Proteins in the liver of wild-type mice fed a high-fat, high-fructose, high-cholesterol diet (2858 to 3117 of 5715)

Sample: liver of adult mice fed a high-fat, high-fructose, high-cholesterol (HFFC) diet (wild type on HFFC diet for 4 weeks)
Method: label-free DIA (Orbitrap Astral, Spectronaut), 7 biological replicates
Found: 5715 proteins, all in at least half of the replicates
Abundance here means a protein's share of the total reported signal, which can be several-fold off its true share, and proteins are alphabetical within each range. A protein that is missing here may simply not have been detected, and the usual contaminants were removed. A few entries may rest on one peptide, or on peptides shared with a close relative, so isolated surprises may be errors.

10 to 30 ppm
BRISC complex subunit Abraxas 2 (Abraxas2); Acyl-Coenzyme A dehydrogenase family, member 12 (Acad12); Acyl-coenzyme A thioesterase 11 (Acot11); Acyl-coenzyme A thioesterase 2, mitochondrial (Acot2); Acyl-CoA synthetase short-chain family member 3, mitochondrial (Acss3); Arf-GAP with dual PH domain-containing protein 2 (Adap2); Proteasomal ubiquitin receptor ADRM1 (Adrm1); Arf-GAP domain and FG repeat-containing protein 2 (Agfg2); Protein argonaute-2 (Ago2); Ferroptosis suppressor protein 1 (Aifm2); A-kinase anchor protein 8 (Akap8); Acidic leucine-rich nuclear phosphoprotein 32 family member A (Anp32a); Acidic leucine-rich nuclear phosphoprotein 32 family member E (Anp32e); AP-3 complex subunit mu-1 (Ap3m1); Methylthioribulose-1-phosphate dehydratase (Apip); Apolipoprotein M (Apom); Rho GTPase-activating protein 17 (Arhgap17); Rho guanine nucleotide exchange factor 12 (Arhgef12); Isoaspartyl peptidase/L-asparaginase (Asrgl1); Plasma membrane calcium-transporting ATPase 1 (Atp2b1); Lipid droplet-regulating VLDL assembly factor AUP1 (Aup1); Beta-1,4-galactosyltransferase 6 (B4galt6); BRISC and BRCA1-A complex member 2 (Babam2); UPF0696 protein C11orf68 homolog (Bles03); BRO1 domain-containing protein BROX (Brox); Multifunctional protein CAD (Cad); Calcitonin gene-related peptide type 1 receptor (Calcrl); Calpain small subunit 1 (Capns1); Coiled-coil domain-containing protein 6 (Ccdc6); Coiled-coil domain-containing protein 93 (Ccdc93).
Cyclin-Y (Ccny); Putative glutathione-specific gamma-glutamylcyclotransferase 2 (Chac2); Choline/ethanolamine kinase (Chkb); Cytoskeleton-associated protein 4 (Ckap4); Cytoskeleton-associated protein 5 (Ckap5); Tetranectin (Clec3b); CCR4-NOT transcription complex subunit 1 (Cnot1); COMM domain-containing protein 3 (Commd3); COMM domain-containing protein 4 (Commd4); Catechol O-methyltransferase domain-containing protein 1 (Comtd1); Carboxypeptidase N subunit 2 (Cpn2); Di-N-acetylchitobiase (Ctbs); Carboxy-terminal domain RNA polymerase II polypeptide A small phosphatase 1 (Ctdsp1); CBP80/20-dependent translation initiation factor (Ctif); Procathepsin L (Ctsl); Cytoglobin (Cygb); Cytochrome P450 20A1 (Cyp20a1); Cytochrome P450 (Cyp2b23); 24-hydroxycholesterol 7-alpha-hydroxylase (Cyp39a1); CYFIP-related Rac1 interactor B (Cyrib); Dephospho-CoA kinase domain-containing protein (Dcakd); DIS3-like exonuclease 2 (Dis3l2); DnaJ homolog subfamily C member 8 (Dnajc8); Deoxyribonuclease-2-alpha (Dnase2); Protein C-mannosyl-transferase DPY19L1 (Dpy19l1); Cytoplasmic dynein 1 light intermediate chain 2 (Dync1li2); Eukaryotic translation elongation factor 1 epsilon-1 (Eef1e1); Eukaryotic translation initiation factor 2 subunit 3, Y-linked (Eif2s3y); Eukaryotic translation initiation factor 4 gamma 3 (Eif4g3); Very long chain fatty acid elongase 2 (Elovl2).
Band 4.1-like protein 5 (Epb41l5); Exocyst complex component 4 (Exoc4); Exocyst complex component 8 (Exoc8); Ezrin (Ezr); Coagulation factor XII (F12); Fatty acid-binding protein, adipocyte (Fabp4); FAS-associated death domain protein (Fadd); Protein Noxp20 (Fam114a1); Protein FAM210A (Fam210a); Family with sequence similarity 98, member C (Fam98c); F-box only protein 22 (Fbxo22); Fibroblast growth factor 1 (Fgf1); FK506-binding protein 15 (Fkbp15); Far upstream element (FUSE) binding protein 3 (Fubp3); Golgi-specific brefeldin A-resistance guanine nucleotide exchange factor 1 (Gbf1); GRB10-interacting GYF protein 2 (Gigyf2); Cytokine-like nuclear factor N-PAC (Glyr1); GMP reductase 2 (Gmpr2); Guanine nucleotide-binding protein G(I)/G(S)/G(O) subunit gamma-2 (Gng2); Glucosamine-6-phosphate deaminase 1 (Gnpda1); Golgin subfamily A member 7 (Golga7); Glycerophosphocholine phosphodiesterase GPCPD1 (Gpcpd1); Transcription initiation factor IIA subunit 1 (Gtf2a1); Histone H2A type 2-B (H2ac21); E3 ubiquitin-protein ligase HECTD1 (Hectd1); E3 ubiquitin-protein ligase HECTD3 (Hectd3); Probable E3 ubiquitin-protein ligase HERC4 (Herc4); Homocysteine-responsive endoplasmic reticulum-resident ubiquitin-like domain member 1 protein (Herpud1); Protein HEXIM1 (Hexim1); HIG1 domain family member 1A, mitochondrial (Higd1a).
Adenosine 5'-monophosphoramidase HINT3 (Hint3); Heme oxygenase 2 (Hmox2); Hepatocyte nuclear factor 4-alpha (Hnf4a); Heterogeneous nuclear ribonucleoprotein U-like protein 1 (Hnrnpul1); Protein Hook homolog 3 (Hook3); 17S U2 SnRNP complex component HTATSF1 (Htatsf1); Huntingtin-interacting protein K (Hypk); Iron-sulfur cluster assembly factor IBA57, mitochondrial (Iba57); Cation-independent mannose-6-phosphate receptor (Igf2r); Interleukin-1 receptor type 1 (Il1r1); Ras GTPase-activating-like protein IQGAP1 (Iqgap1); Inter-alpha-trypsin inhibitor heavy chain H3 (Itih3); Protein ITPRID2 (Itprid2); Intersectin-2 (Itsn2); Tyrosine-protein kinase JAK1 (Jak1); Jupiter microtubule associated homolog 2 (Jpt2); Plasma kallikrein (Klkb1); Lysine-rich nucleolar protein 1 (Knop1); GTPase KRas (Kras); Keratin, type I cytoskeletal 19 (Krt19); Ragulator complex protein LAMTOR3 (Lamtor3); Ragulator complex protein LAMTOR5 (Lamtor5); LanC-like protein 2 (Lancl2); Probable leucine--tRNA ligase, mitochondrial (Lars2); Phospholysine phosphohistidine inorganic pyrophosphate phosphatase (Lhpp); Lipoyl synthase, mitochondrial (Lias); Putative RNA-binding protein Luc7-like 1 (Luc7l); Luc7-like protein 3 (Luc7l3); Leucine zipper transcription factor-like protein 1 (Lztfl1); Epididymis-specific alpha-mannosidase (Man2b2).
Mannan-binding lectin serine protease 2 (Masp2); Mitofusin-1 (Mfn1); MOB kinase activator 2 (Mob2); Mannose-6-phosphate isomerase (Mpi); Myosin phosphatase Rho-interacting protein (Mprip); Large ribosomal subunit protein bL19m (Mrpl19); Large ribosomal subunit protein uL22m (Mrpl22); Large ribosomal subunit protein uL3m (Mrpl3); Large ribosomal subunit protein uL4m (Mrpl4); Large ribosomal subunit protein uL29m (Mrpl47); Large ribosomal subunit protein mL53 (Mrpl53); Small ribosomal subunit protein uS17m (Mrps17); Small ribosomal subunit protein mS40 (Mrps18b); Small ribosomal subunit protein uS2m (Mrps2); Small ribosomal subunit protein uS3m (Mrps24); Mitochondrial fission regulator 1 (Mtfr1); Mitochondrial ribosome-associated GTPase 1 (Mtg1); Mitochondrial transcription rescue factor 1 (Mtres1); Major urinary protein 21 (Mup21); Myosin-10 (Myh10); N-alpha-acetyltransferase 25, NatB auxiliary subunit (Naa25); N-acylethanolamine-hydrolyzing acid amidase (Naaa); Nuclear receptor coactivator 5 (Ncoa5); Ribosome quality control complex subunit NEMF (Nemf); Sialidase-1 (Neu1); Nuclear factor 1 X-type (Nfix); Peptide-N(4)-(N-acetyl-beta-glucosaminyl)asparagine amidase (Ngly1); H/ACA ribonucleoprotein complex subunit 2 (Nhp2); Nicotinamide riboside kinase 1 (Nmrk1); Cytosolic 5'-nucleotidase 3A (Nt5c3a).
U8 snoRNA-decapping enzyme (Nudt16); Nucleoporin 205 (Nup205); Nuclear pore complex protein Nup54 (Nup54); Nuclear pore complex protein Nup98-Nup96 (Nup98); Protein odr-4 homolog (Odr4); Protein O-GlcNAcase (Oga); Optineurin (Optn); Ig gamma-3 chain C region (P03987); Ig heavy chain V region 6.96 (P18528); Platelet-activating factor acetylhydrolase 2, cytoplasmic (Pafah2); Protein mono-ADP-ribosyltransferase PARP12 (Parp12); cGMP-inhibited 3',5'-cyclic phosphodiesterase 3B (Pde3b); [Pyruvate dehydrogenase [acetyl-transferring]]-phosphatase 2, mitochondrial (Pdp2); Phosphoribosylformylglycinamidine synthase (Pfas); Phosphorylase b kinase gamma catalytic chain, liver/testis isoform (Phkg2); GPI-anchor transamidase component PIGS (Pigs); Phosphatidylinositol 3-kinase catalytic subunit type 3 (Pik3c3); Peptidyl-prolyl cis-trans isomerase NIMA-interacting 4 (Pin4); Phosphatidylinositol transfer protein alpha isoform (Pitpna); 1-phosphatidylinositol 4,5-bisphosphate phosphodiesterase beta-3 (Plcb3); Protein PML (Pml); Bifunctional polynucleotide phosphatase/kinase (Pnkp); DNA-directed RNA polymerase II subunit RPB2 (Polr2b); DNA-directed RNA polymerases I, II, and III subunit RPABC5 (Polr2l); Serine/threonine-protein phosphatase PP1-gamma catalytic subunit (Ppp1cc); Protein phosphatase 1 regulatory subunit 12A (Ppp1r12a); Serine/threonine-protein phosphatase 2A 56 kDa regulatory subunit epsilon isoform (Ppp2r5e); Serine/threonine-protein phosphatase 4 catalytic subunit (Ppp4c); Serine/threonine-protein phosphatase 4 regulatory subunit 3A (Ppp4r3a); Serine/threonine-protein phosphatase 5 (Ppp5c).
Proline and serine-rich protein 2 (Proser2); Ribose-phosphate pyrophosphokinase 2 (Prps2); Phosphoribosyl pyrophosphate synthase-associated protein 1 (Prpsap1); Paraspeckle component 1 (Pspc1); Prostaglandin G/H synthase 1 (Ptgs1); Ras-related protein Rab-21 (Rab21); Ras-related protein Rab-24 (Rab24); Rab3 GTPase-activating protein non-catalytic subunit (Rab3gap2); Ras-related C3 botulinum toxin substrate 2 (Rac2); Ran-binding protein 3 (Ranbp3); Rap1 GTPase-GDP dissociation stimulator 1 (Rap1gds1); Ras association (RalGDS/AF-6) and pleckstrin homology domains 1 (Raph1); RNA-binding protein 3 (Rbm3); Regulator of chromosome condensation (Rcc1); Cis-retinol/3alpha hydroxysterol short-chain dehydrogenase-like protein (Rdh16f2); Reticulophagy regulator 3 (Retreg3); E3 ubiquitin-protein ligase RNF14 (Rnf14); E3 ubiquitin-protein ligase RNF181 (Rnf181); Rho-associated protein kinase 1 (Rock1); Serum amyloid A-1 protein (Saa1); Serum amyloid A-4 protein (Saa4); SUMO-activating enzyme subunit 1 (Sae1); SAP30-binding protein (Sap30bp); Selenoprotein F (Selenof); Thioredoxin reductase-like selenoprotein T (Selenot); Serine protease inhibitor A3M (Serpina3m); Leukocyte elastase inhibitor A (Serpinb1a); Leukocyte elastase inhibitor (Serpinb9); Endophilin-A2 (Sh3gl1); Endophilin-B2 (Sh3glb2).
NAD-dependent protein deacetylase sirtuin-3 (Sirt3); Predicted gene, EG434674 (Slc22a28); Proton-coupled zinc antiporter SLC30A1 (Slc30a1); Solute carrier family 49 member 4 (Slc49a4); Electrogenic sodium bicarbonate cotransporter 1 (Slc4a4); SWI/SNF-related matrix-associated actin-dependent regulator of chromatin subfamily A member 5 (Smarca5); Survival of motor neuron-related-splicing factor 30 (Smndc1); Small nuclear ribonucleoprotein E (Snrpe); Sorting nexin-4 (Snx4); Translocon-associated protein subunit gamma (Ssr3); Signal transducer and activator of transcription 2 (Stat2); Stomatin (Stom); E3 ubiquitin-protein ligase CHIP (Stub1); Small ubiquitin-related modifier 3 (Sumo3); Sushi domain-containing protein 2 (Susd2); Antigen peptide transporter 1 (Tap1); Transmembrane anterior posterior transformation protein 1 (Tapt1); Threonine--tRNA ligase, mitochondrial (Tars2); TBC1 domain family member 9B (Tbc1d9b); Transcription elongation regulator 1 (Tcerg1); Ribosome quality control complex subunit TCF25 (Tcf25); V-type proton ATPase subunit a (Tcirg1); Trans-Golgi network integral membrane protein 1 (Tgoln1); Thimet oligopeptidase (Thop1); Transmembrane protein 115 (Tmem115); Protein disulfide-isomerase TMX3 (Tmx3); Tubulin polymerization-promoting protein (Tppp); Transmembrane phosphatase with tensin homology (Tpte); Tripartite motif-containing protein 14 (Trim14); Activating signal cointegrator 1 (Trip4).
Tetratricopeptide repeat protein 1 (Ttc1); Tubulin beta-2B chain (Tubb2b); Thioredoxin domain-containing protein 9 (Txndc9); Ubiquitin-like modifier-activating enzyme 6 (Uba6); Ubiquitin-like modifier-activating enzyme 7 (Uba7); Ubiquitin-conjugating enzyme E2 H (Ube2h); Ubiquitin-conjugating enzyme E2 Z (Ube2z); Nucleolar transcription factor 1 (Ubtf); Villin-like protein (Vill); Vacuole membrane protein 1 (Vmp1); Vacuolar protein sorting-associated protein VTA1 homolog (Vta1); WASH complex subunit 1 (Washc1); WASH complex subunit 2 (Washc2); WASH complex subunit 4 (Washc4); WD repeat-containing protein 11 (Wdr11); WD repeat domain phosphoinositide-interacting protein 3 (Wdr45b); WD repeat domain phosphoinositide-interacting protein 2 (Wipi2); X-ray repair cross-complementing protein 6 (Xrcc6); Tyrosine-protein kinase Yes (Yes1); Zinc finger ZZ-type and EF-hand domain-containing protein 1 (Zzef1).